## Arabidopsis thaliana Lysophospholipid acyltransferase 2 (LPCAT2)

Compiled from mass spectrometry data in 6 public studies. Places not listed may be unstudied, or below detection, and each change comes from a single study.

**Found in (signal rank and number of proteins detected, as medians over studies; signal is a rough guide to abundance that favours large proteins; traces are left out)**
- cultured cells | no. 50 of 3500 (1 study)
- root | no. 2200 of 6600 (3 studies, 1600 to 4600)
- seed | no. 2700 of 7800 (1 study)
- shoot | no. 2700 of 5300 (2 studies, 2300 to 3100)

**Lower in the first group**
- Arabidopsis thaliana Col-0 plants; carbon starvation vs control with carbon: 1.5x (n=4)